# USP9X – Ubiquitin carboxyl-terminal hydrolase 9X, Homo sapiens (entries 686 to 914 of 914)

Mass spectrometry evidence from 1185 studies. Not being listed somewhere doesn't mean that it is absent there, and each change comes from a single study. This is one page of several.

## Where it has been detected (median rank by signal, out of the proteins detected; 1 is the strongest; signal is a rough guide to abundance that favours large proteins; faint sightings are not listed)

* EBC-1 cells: rank 3300 of 7100 (1 study)
* N/TERT-1 keratinocytes: rank 3200 of 6900 (1 study)
* 3D bone model: rank 2300 of 3300 (1 study)
* kidney organoids: rank 2600 of 4200 (1 study)
* IMR-90 cells: rank 3500 of 7500 (1 study)
* HCT-15 cells: rank 3100 of 5900 (2 studies, 2100 to 4100)
* choroid plexus organoids: rank 3200 of 6300 (1 study)
* SeAx cells: rank 2400 of 3500 (1 study)
* mobilized peripheral blood CD34+ cells: rank 3800 of 8300 (1 study)
* leukemic stem/progenitor cells: rank 3700 of 7800 (1 study)
* SK-N-BE(2)-C cells: rank 2900 of 4700 (1 study)
* stem cell-derived islets: rank 2900 of 4700 (1 study)
* endometrium: rank 2700 of 4000 (1 study)
* bile duct: rank 3000 of 4600 (1 study)
* SKM-1 cells: rank 4100 of 6000 (1 study)
* MD55A3 cells: rank 4800 of 7700 (1 study)

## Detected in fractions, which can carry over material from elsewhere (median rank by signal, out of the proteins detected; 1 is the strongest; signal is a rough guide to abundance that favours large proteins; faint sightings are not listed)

* iPSC-derived cortical neurons, insoluble fraction: rank 38 of 3200 (1 study)
* fibroblasts, cytosol (Homo sapiens with Murine respirovirus): rank 120 of 5900 (1 study)
* fibroblasts, cytosol: rank 120 of 6100 (1 study)
* SHEP21N cells, membranes: rank 140 of 3200 (1 study)
* DiFi cells, extracellular nanoparticles: rank 93 of 1300 (1 study)
* HEK293T cells, FUS droplets: rank 130 of 2400 (1 study)
* Huh7 cells, cytoplasm: rank 230 of 5700 (1 study)
* HEK293 cells, polysome fractions 9-10: rank 200 of 2900 (1 study)
* MDA-MB-231 cells, sheddome supernatant: rank 170 of 2100 (1 study)
* cerebral cortex, synaptoneurosomes: rank 280 of 5400 (1 study)
* HEK293 cells, cytosol: rank 240 of 3500 (1 study)
* PC-3 cells, extracellular vesicles: rank 260 of 3600 (1 study)
* plasma cells, cell surface: rank 270 of 3500 (1 study)
* HT-1197 cells, amyloid fraction: rank 190 of 1500 (1 study)
* RT4 cells, amyloid fraction: rank 180 of 1300 (1 study)
* breast adipose tissue, extracellular vesicles: rank 260 of 2300 (1 study)
* breast fibroblasts, extracellular vesicles: rank 250 of 1900 (1 study)
* red blood cells, membranes: rank 200 of 1100 (1 study)
* Expi293F cells, extracellular vesicles: rank 320 of 2900 (1 study)
* HEK293T cells, microsomes: rank 480 of 6400 (1 study)
* HD-MB03 cells, nucleus: rank 300 of 2200 (1 study)
* LAPC-4 cells, extracellular vesicles: rank 500 of 5600 (1 study)
* HBEC34-KT cells, culture medium: rank 480 of 5000 (1 study)
* fibroblasts, organelles (Homo sapiens with Murine respirovirus): rank 560 of 6700 (1 study)
* LNCaP cells, extracellular vesicles: rank 450 of 3800 (1 study)
* HEK293T cells, extracellular vesicles: rank 340 of 2100 (3 studies, 340 to 800)
* fetal cortex cerebroids, insoluble extracellular matrix fraction: rank 370 of 2500 (1 study)
* metastatic melanoma tissue, extracellular vesicles: rank 580 of 6000 (1 study)
* fibroblasts, organelles: rank 630 of 6700 (1 study)
* K562 cells, NP-40-soluble fraction: rank 570 of 5400 (1 study)
* HEK293 cells, polysome fractions 11-20: rank 410 of 2300 (1 study)
* HEK293T cells, REEP5-positive ER membrane vesicles: rank 540 of 3700 (1 study)
* MHCC97L cells, extracellular vesicles: rank 370 of 1500 (1 study)
* MDA-MB-231 cells, extracellular vesicles: rank 450 of 2100 (1 study)
* H522 cells, culture medium: rank 350 of 1300 (1 study)
* cerebral cortex, microvessels: rank 780 of 6100 (1 study)
* RPMI 8226 cells, cell surface: rank 620 of 3400 (1 study)
* keratinocytes, integrin adhesion complexes: rank 400 of 1500 (1 study)
* HEK293F cells, cytoplasm: rank 810 of 5700 (1 study)
* PANC-1 cells, cell surface: rank 420 of 1400 (1 study)
* MHCCLM3 cells, extracellular vesicles: rank 430 of 1500 (1 study)
* HF-TERT fibroblasts, cell surface (Homo sapiens with human cytomegalovirus): rank 470 of 1700 (1 study)
* glioblastoma cells, culture medium: rank 540 of 2300 (1 study)
* virions (Zaire ebolavirus with Homo sapiens): rank 660 of 3300 (1 study)
* RPE1 cells, DNA-protein cross-links: rank 540 of 2200 (1 study)
* MIHA cells, extracellular vesicles: rank 490 of 1800 (1 study)
* Caco-2 cells, extracellular vesicles: rank 480 of 1700 (1 study)
* SW480 cells, extracellular vesicles: rank 530 of 2000 (1 study)
* MDA-MB-468 cells, culture medium: rank 600 of 2400 (1 study)
* kidney organoids, cellular fraction: rank 790 of 4100 (1 study)
* AMO-1 cells, cell surface: rank 650 of 2600 (1 study)
* HPDE cells, culture medium: rank 560 of 2000 (1 study)
* SH-SY5Y cells, mitochondria: rank 710 of 3000 (1 study)
* P493-6 cells, membranes: rank 690 of 2700 (1 study)
* HIPEC cells, extracellular vesicles: rank 620 of 2200 (1 study)
* brain microvascular endothelial cells, extracellular vesicles: rank 620 of 2200 (2 studies, 450 to 800)
* HIPEC cells, extracellular vesicles (Homo sapiens with Human betaherpesvirus 5): rank 640 of 2300 (1 study)
* Jurkat cells, extracellular vesicles: rank 870 of 4100 (2 studies, 840 to 900)
* K562 cells, lysosomal insoluble fraction: rank 820 of 3600 (1 study)
* virions (Human betaherpesvirus 5 with Homo sapiens): rank 660 of 2300 (2 studies, 500 to 800)
* engineered vascular tissue, ECM-enriched extract (guanidine): rank 1200 of 7800 (1 study)
* H1299 cells, nuclear inclusions: rank 800 of 3300 (1 study)
* ARH-77 cells, cell surface: rank 700 of 2500 (1 study)
* kidney organoids, extracellular matrix: rank 850 of 3500 (1 study)
* engineered vascular tissue, soluble extract: rank 1300 of 8100 (1 study)
* angular gyrus, Sarkosyl-soluble fraction: rank 940 of 4000 (1 study)
* HEK293 cells, mitochondria: rank 1000 of 4200 (1 study)
* L363 cells, cell surface: rank 840 of 3000 (1 study)
* vascular smooth muscle cells, extracellular vesicles: rank 960 of 3900 (1 study)
* iPSC-derived astrocytes, extracellular vesicles: rank 800 of 2700 (1 study)
* HNSCC cell lines, culture medium: rank 850 of 3000 (1 study)
* fibroblasts, nucleus (Homo sapiens with Murine respirovirus): rank 1300 of 6600 (1 study)
* white matter, extracellular vesicles: rank 990 of 3500 (1 study)
* fibroblasts, nucleus: rank 1400 of 6600 (1 study)
* A549 cells, early endosomes (Homo sapiens with Influenza A virus): rank 1500 of 7400 (1 study)
* HEK293 cells, soluble fraction: rank 1100 of 4300 (1 study)
* MDA-MB-231 cells, cytosol: rank 1100 of 4200 (1 study)
* foreskin fibroblasts, cytoplasm: rank 1400 of 5900 (1 study)
* angular gyrus, sarkosyl-insoluble fraction: rank 1600 of 7500 (1 study)
* BLaER1 cells, chromatin: rank 1300 of 4800 (1 study)
* liver, microsomes: rank 1100 of 3800 (1 study)
* A549 cells, late endosomes (Homo sapiens with Influenza A virus): rank 1600 of 7200 (1 study)
* nasal epithelial cells, mucus: rank 1200 of 4000 (1 study)
* brain white matter, myelin: rank 1400 of 4600 (1 study)
* naive pluripotent stem cells, chromatin: rank 1700 of 5600 (1 study)
* IMR-90 cells, insoluble fraction: rank 2000 of 7300 (1 study)

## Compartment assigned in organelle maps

* cytosol: U2OS cells, HFFF2 cells, HEK293 cells, THP-1 cells, A549 cells
* dense cytosol: MRC-5 cells, fibroblasts

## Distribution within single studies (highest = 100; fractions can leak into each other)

* MDA-MB-157 cells 100, HCC1419 cells 71, SUM149PT cells 70, CAL-51 cells 66, down to MCF7 cells 51
* induced pluripotent stem cells 100, RKO cells 82, HT-29 cells 46
* TOM-1 cells cell surface 100, KOPN-8 cells cell surface 96, EBV B lymphoblastoid cells cell surface 94, BEL-1 cells cell surface 79, down to SUP-B15 cells cell surface 33
* SET-2 cells 100, SD-1 cells 69, KG-1a cells 55, Mono-Mac-6 cells 52, down to SKM-1 cells 5
* COR-L24 cells 100, TT cells 64, KYSE-270 cells 22, SU.86.86 cells 21
* MKN cells 100, HFE cells 90, NUGC cells 44
* HEK293T cells 100, SK-N-AS cells 62, CAL-33 cells 55, Jurkat cells 37
* HEK293T cells 100, U2OS cells 92, RPE1 cells 90, HCT116 cells 51
* NCI-H1975 cells 100, A431 cells 69, SK-MEL-2 cells 52, MCF7 cells 51, down to LPS141 cells 31
* Panc 10.05 cells 100, HPAC cells 91, PANC-1 cells 88, MIA PaCa-2 cells 77, down to SW1990 cells 48
* GAMG cells 100, HEK293 cells 94, A549 cells 77, U2OS cells 71, down to LNCaP cells 31
* GIN31 cells 100, GIN28 cells 43, GIN8 cells 36
* fractions of neural stem cells: cytosol 100, whole 76, nucleus 25
* MOLM-16 cells 100, K562 cells 69, NOMO-1 cells 43
* MDA-MB-231 cells 100, BT-549 cells 70, MCF10A cells 38
* fractions of MDA-MB-231 cells: small extracellular vesicles 100, blebbisomes 53, motile vesicles 42, large extracellular vesicles 29

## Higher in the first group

* PeS-9 (4 µM, 48 h) vs DMSO vehicle, in human 22Rv1 prostate cancer cells: 2.2x (n=3)
* BT-549 triple-negative breast cancer cells vs non-tumorigenic MCF-10A cells, in human BT-549 breast cancer cells vs human MCF-10A breast epithelial cells: 1.8x (n=9)
* SARS-CoV-2 infection (24 h) vs mock, in human Calu-3 cells: 1.7x (n=3)
* orthochromatic stage vs polychromatophilic stage, in FACS-sorted erythroid cells from in vitro differentiation of human CD34+ hematopoietic stem and progenitor cells: 1.8x (n=4)
* 5 µM FRB44 vs untreated, in patient-derived GNS166 glioma stem cells cultured as adherent neural stem cell cultures: 1.9x (n=4)
* 5 µM FRB56 vs untreated, in patient-derived GNS166 glioma stem cells cultured as adherent neural stem cell cultures: 2x (n=4)
* NAA35 knockout vs wild type, in human HAP1 cells: 2.2x (n=4)
* gefitinib-resistant HCC827/GR vs parental HCC827, in human HCC827 lung adenocarcinoma cells: 1.6x (n=3)
* TGFB1 (10 ng/mL, 48 h) vs untreated, in human HCCLM3 hepatocellular carcinoma cells: 1.7x (n=3)
* MLN4924 (2 µM, 24 h) vs DMSO, in human HEK293T cells: 1.5x (n=3)
* AIFM1 knockout vs wild type, in AIFM1 complex size-exclusion fractions (100-200 kDa) of lysates from human HEK293T cells: quantified only in AIFM1 KO (n=4)
* abasic-modified miR-34a vs negative control siRNA, in human HEK293T cells: 1.7x (n=5)
* MG132 vs DMSO in complete medium, in human HEK293T cells: 1.5x (n=4)
* MG132 vs DMSO in cysteine-free medium, in human HEK293T cells: 2.6x (n=4)
* MLN4924 vs DMSO in cysteine-free medium, in human HEK293T cells: 1.9x (n=4)
* TNFα and IL-1β stimulation (14 days) vs unstimulated, in small extracellular vesicles from the supernatant of human iPSC-derived astrocytes: 1.6x (n=5)
* day 60 vs day 5 of maturation, cTnC D65A mutant, in human iPSC-derived cardiomyocytes: 2.4x (n=3)
* apical-out suspension culture vs Matrigel culture, both in differentiation medium for 6 days, in human jejunal enteroids derived from adult stem cells: 1.6x (n=4)
* differentiation day 4 (96 h) vs proliferating myoblasts (day -1), in immortalized human KM155C25 skeletal muscle satellite cells: 1.3x (n=3)
* day 15 of differentiation vs day 0, wild type, in human LUHMES cells differentiated towards neurons in culture: 3x (n=3)
* palbociclib (7 days) vs DMSO, in serum-containing medium, in human MDA-MB-231 breast cancer cells: 1.5x (n=2)
* palbociclib (7 days) vs DMSO, serum-free medium for the last 24 h, in human MDA-MB-231 breast cancer cells: 1.5x (n=3)
* MDA-MB-231 triple-negative breast cancer cells vs non-tumorigenic MCF-10A cells, in human MDA-MB-231 breast cancer cells vs human MCF-10A breast epithelial cells: 2.5x (n=9)
* radioresistant vs parental (radiosensitive), in human MDA-MB-231 triple-negative breast cancer cells: 1.5x (n=3)
* 10 nM crenolanib plus 50 nM HPI-1 vs DMSO control, in extracellular vesicles secreted by human MOLM-14 acute myeloid leukemia cells: 1.3x (n=3)
* M2c (M-CSF, then IL-10) vs M1 (GM-CSF, then LPS and IFN-γ), in primary human monocyte-derived macrophages differentiated in vitro from blood CD14+ monocytes: 2.2x (n=4)
* ONECUT2 induction with doxycycline vs uninduced, in human NCI-H510 small cell lung cancer cells with doxycycline-inducible ONECUT2: 1.6x (n=4)
* acinar cell carcinoma vs normal, in formalin-fixed paraffin-embedded pancreas tissue from people: 1.6x (n=9)
* pancreatoblastoma vs normal, in formalin-fixed paraffin-embedded pancreas tissue from people: 1.6x (n=9)
* PC3 prostate cancer cells vs benign RWPE-1 cells, both in MEM, in human PC3 prostate cancer cells vs human RWPE-1 benign prostate epithelial cells: 2.2x (n=3)
* 2 days after wounding vs 1 day after wounding, in full-thickness skin biopsies from leg wounds of healthy older adults: 1.4x (n=14)
* periprosthetic joint infection vs non-infectious arthroplasty failure, in sonicate fluid from arthroplasty components removed at revision surgery from people: 1.8x (n=24)
* H2O2 (5 min) vs untreated, in chromatin fraction of human U2OS cells: 2x (n=4)

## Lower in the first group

* CR-1-31-B (10 nM, 36 h) vs DMSO, in human A375 melanoma cells: 1.8x (n=4)
* CR-1-31-B (10 nM, 36 h) vs DMSO, in BRAF-inhibitor-resistant human A375R melanoma cells selected with PLX4032: 1.5x (n=4)
* EBV infection (4 days) vs uninfected, in primary B cells isolated from human peripheral blood and cultured: 1.5x (n=3)
* EBV infection (7 days) vs uninfected, in primary B cells isolated from human peripheral blood and cultured: 1.4x (n=3)
* EBV infection (28 days) vs uninfected, in primary B cells isolated from human peripheral blood and cultured: 1.3x (n=3)
* c9+FTLD-TDP vs healthy control, in brain tissue from human donors: 1.8x (n=10)
* 7 h after BCR stimulation vs before stimulation, in primary chronic lymphocytic leukemia B cells from peripheral blood of patients, cultured ex vivo: 3.3x (n=6)
* 12 h after BCR stimulation vs before stimulation, in primary chronic lymphocytic leukemia B cells from peripheral blood of patients, cultured ex vivo: 5.2x (n=6)
* 48 h after BCR stimulation vs before stimulation, in primary chronic lymphocytic leukemia B cells from peripheral blood of patients, cultured ex vivo: 3.1x (n=6)
* 96 h after BCR stimulation vs before stimulation, in primary chronic lymphocytic leukemia B cells from peripheral blood of patients, cultured ex vivo: 1.6x (n=6)
* embryoid bodies vs iPSCs, in embryoid bodies differentiated from human hi12 iPSCs vs human hi12 induced pluripotent stem cells: 1.5x (n=3)
* embryoid body differentiation vs undifferentiated stem cells, in embryoid bodies differentiated from human H9 embryonic stem cells vs human H9 embryonic stem cells: 1.4x (n=3)
* embryoid body differentiation vs undifferentiated stem cells, in embryoid bodies differentiated from human HS980 embryonic stem cells vs human HS980 embryonic stem cells: 1.5x (n=3)
* cerebral amyloid angiopathy vs non-demented controls (Braak 0-3), in frontal cortex tissue homogenates from human donors: 1.7x (n=5)
* day 12 of hepatogenic differentiation vs day 0 undifferentiated, in human induced pluripotent stem cells undergoing hepatogenic differentiation: 1.6x (n=4)
* day 12 of HC3X differentiation vs day 0 undifferentiated, in human induced pluripotent stem cells undergoing hepatogenic differentiation: 1.8x (n=4)
* day 20 of HC3X differentiation vs day 0 undifferentiated, in human induced pluripotent stem cells undergoing hepatogenic differentiation: 2x (n=4)
* induced hepatocytes vs iPSCs, both control, in induced hepatocytes differentiated from human iPSCs in culture vs human induced pluripotent stem cells: 1.6x (n=5)
* day 4 vs day 0 of neuronal differentiation, in H9 human embryonic stem cells differentiating into induced neurons by NGN2 induction: 1.3x (n=2)
* day 8 vs day 0 of neuronal differentiation, in H9 human embryonic stem cells differentiating into induced neurons by NGN2 induction: 1.5x (n=2)
* day 4 of differentiation vs day 0 iPSCs, in human Ff-I01 iPSCs differentiated into hepatocyte-like cells in 2D culture: 2x (n=2)
* day 7 of differentiation vs day 0 iPSCs, in human Ff-I01 iPSCs differentiated into hepatocyte-like cells in 2D culture: 3.6x (n=3)
* day 9 of differentiation vs day 0 iPSCs, in human Ff-I01 iPSCs differentiated into hepatocyte-like cells in 2D culture: 2.9x (n=3)
* day 11 of differentiation vs day 0 iPSCs, in human Ff-I01 iPSCs differentiated into hepatocyte-like cells in 2D culture: 3.1x (n=3); this study has 3 more such comparisons
* chronic BRAF-inhibitor resistant vs parental, both DMSO-treated, in human K029A melanoma cells: 1.4x (n=3)
* neural progenitor cells vs pluripotent stem cells, in neural progenitor cells differentiated from human induced pluripotent stem cells vs human induced pluripotent stem cells: 4.1x (n=6)
* day 21 neural stem cells vs day 0 iPSCs, in 3D neural stem cell spheroids derived from human SBAD2 iPSCs by neural induction vs human SBAD2 induced pluripotent stem cells: 2.2x (n=5)
* 5 uM brequinar (24 h) vs DMSO, in human PaTu-8902 pancreatic cancer cells: 1.4x (n=3)
* 500 nM brequinar (7 days) vs DMSO, in human PaTu-8902 pancreatic cancer cells: 1.6x (n=3)
* 5 uM brequinar (7 days) vs DMSO, in human PaTu-8902 pancreatic cancer cells: 1.4x (n=3)
* long-term zinc treatment vs untreated, in human PC-3 prostate cancer cells: 1.5x (n=3)
* erythrocytes vs circulating reticulocytes, in human erythrocytes isolated from peripheral blood vs human circulating reticulocytes isolated from peripheral blood: 1.8x (n=4)
* fixed for 20 min (0.3) vs fresh, in single human RKO cells: 1.5x (n=17)
* ST8Sia2 siRNA silencing vs transfection reagent alone, both infected with T. cruzi, in human SH-SY5Y neuroblastoma cells infected with Trypanosoma cruzi: 2.3x (n=3)
* 4 days vs 0 min of differentiation, in human pluripotent stem cells differentiating into cerebral organoids: 1.4x (n=4)
* 8 days vs 0 min of differentiation, in human pluripotent stem cells differentiating into cerebral organoids: 1.5x (n=4)
* oxaliplatin vs untreated, both with OGT knockdown, in human SW620 colorectal cancer cells: 2.3x (n=3)

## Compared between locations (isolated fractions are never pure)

* nucleus vs cytosol, resting cells, in Homo sapiens CD4+ T cells: 4.5x lower (n=3)
* membrane/organelle fraction vs cytosol, resting cells, in Homo sapiens CD4+ T cells: 3.2x lower (n=3)
* isolated cerebral vessels vs bulk cortical tissue, in cortical brain tissue of healthy adult humans: 2.5x lower (n=4)
* supermeres vs extracellular vesicle pellet, 2D culture, in conditioned medium of human DiFi colorectal cancer cells: quantified only in EV pellet 2D (n=3)
* exomeres vs extracellular vesicle pellet, 3D culture, in conditioned medium of human DiFi colorectal cancer cells: 10x lower (n=3)
* supermeres vs extracellular vesicle pellet, 3D culture, in conditioned medium of human DiFi colorectal cancer cells: quantified only in EV pellet 3D (n=3)
* foreskin fibroblasts vs HS980 embryonic stem cells, in Homo sapiens: 1.5x lower (n=3)
* nuclear vs cytoplasmic fraction, mock-infected, in Homo sapiens foreskin fibroblasts: 3.4x lower (n=3)
* nuclear fraction vs cytoplasmic fraction, in Homo sapiens HEK293F cells: 2.1x lower (n=4)
* HT-29 cells vs iPSCs, in Homo sapiens: 2.1x lower (n=3)
* Huh-7 Lunet hepatoma cells vs HEK293 cells, in Homo sapiens: 1.8x lower (n=4)
* HUVECs vs iPSCs, in Homo sapiens: 2x lower (n=3)
* neurites vs somata, wild-type ZNF804A, in Homo sapiens iPSC-derived cortical neurons: 1.5x higher (n=5)
* MCF-7 vs HEK293 cells, in Homo sapiens: 4x lower (n=3)
* MoVes vs small EVs, in extracellular vesicles from human MDA-MB-231 breast cancer cells: 2.3x lower (n=3)
* nucleus vs whole cell input, in human neural stem cells: 2.8x lower (n=4)
* nucleus vs cytosol, in human neural stem cells: 3.6x lower (n=4)
* hSYN1::dTomato+ neurons vs SOX2::EGFP+ progenitors at day 40, in Homo sapiens: 1.4x higher (n=3)
* large extracellular vesicles vs cell lysate, in human SW480 colorectal cancer cells: 1.8x higher (n=3)
* small membrane-bound remnants vs cell lysate, in human SW480 colorectal cancer cells: 1.8x higher (n=3)
* small membrane-bound remnants vs cell lysate, in human SW620 colorectal cancer cells: 2.5x higher (n=3)

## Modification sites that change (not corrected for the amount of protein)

* K112 ubiquitination (GlyGly-Lys) (Q93008): SARS-CoV-2 infection (24 h) vs mock, in human A549-ACE2 cells: 1.8x lower (n=4)
* K1773 acetylation (Q93008): HDAC3 knockout with catalytically inactive HDAC3 vs wild type, in human HAP1 cells: 1.6x higher (n=3)
* K548 acetylation (Q93008): HDAC3 knockout with catalytically inactive HDAC3 vs wild type, in human HAP1 cells: 1.3x higher (n=3)
* S1600 phosphorylation (Q93008): orthochromatic stage vs polychromatophilic stage, in FACS-sorted erythroid cells from in vitro differentiation of human CD34+ hematopoietic stem and progenitor cells: 2.2x higher (n=4)
* S1600 phosphorylation (Q93008): MRTX1257 (24 h) vs DMSO, in human MIA PaCa-2 pancreatic cancer cells: 1.3x higher (n=4)
* S1600 phosphorylation (Q93008): 2 µM rosiglitazone vs solvent control, in differentiated human SGBS adipocytes at day 12: 1.6x higher (n=4)
* S1600 phosphorylation (Q93008): hypertonic shock for 5 min vs untreated control, in human WTC11 induced pluripotent stem cells in pluripotency medium: 2.7x lower (n=4)
* S1609 phosphorylation (Q93008): 8 days vs 0 min of differentiation, in human pluripotent stem cells differentiating into cerebral organoids: 1.4x lower (n=4)
* S1631 phosphorylation (Q93008): vvDD-IL2 vaccinia virus infection vs mock, in human PANC-1 pancreatic carcinoma cells: 2.8x higher (n=4)
* S2443 phosphorylation (Q93008): 10% serum (10 min) vs untreated, in human HepG2 cells: 2.3x higher (n=4)
* S2547 phosphorylation (Q93008): monkeypox virus infection (24 h) vs mock, in human foreskin fibroblast HFF-1 cells: quantified only in MPXV 24 h (n=5)
* S2547 phosphorylation (Q93008): okadaic acid vs untreated, in human retinal pigment epithelial cells: 1.4x lower (n=3)
* S2547 phosphorylation (Q93008): 4 days vs 0 min of differentiation, in human pluripotent stem cells differentiating into cerebral organoids: 1.5x lower (n=4)
* S2547 phosphorylation (Q93008): 8 days vs 0 min of differentiation, in human pluripotent stem cells differentiating into cerebral organoids: 1.5x lower (n=4)
* S588 phosphorylation (Q93008): monkeypox virus infection (24 h) vs mock, in human foreskin fibroblast HFF-1 cells: quantified only in MPXV 24 h (n=5)
* S593 phosphorylation (Q93008): 10% serum (10 min) vs untreated, in human BT-474 cells: 3.6x higher (n=4)
* S593 phosphorylation (Q93008): 10% serum (10 min) vs untreated, in human cardiac myocytes (HCM) in culture: 6.5x higher (n=4)
* S593 phosphorylation (Q93008): 10% serum (10 min) vs untreated, in human DLD-1 cells: 5.3x higher (n=4)